== Gallus gallus KIF13B, Kinesin family member 13B ==

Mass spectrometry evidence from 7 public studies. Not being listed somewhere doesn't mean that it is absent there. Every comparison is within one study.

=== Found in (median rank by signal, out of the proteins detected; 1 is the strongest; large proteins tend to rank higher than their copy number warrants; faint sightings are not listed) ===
• liver  rank 1100 of 5300 (1 study)
• bursa of Fabricius (Gallus gallus with Reticuloendotheliosis virus)  rank 1500 of 5600 (1 study)
• chondrogenic micromass culture  rank 3000 of 5900 (1 study)
• midbrain  rank 3800 of 5800 (1 study)
• brain  rank 4300 of 6300 (1 study)

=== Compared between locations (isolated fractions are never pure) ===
• Gallus gallus embryo cells | migrasomes (trypsin) vs cell body | 1.3× lower (n=2)

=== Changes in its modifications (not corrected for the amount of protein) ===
• S1473 phosphorylation (A0A1D5P5B6): chicken embryos (blastoderm) | 4 h incubation at 37.8 °C vs diapause | 1.7× higher (n=3)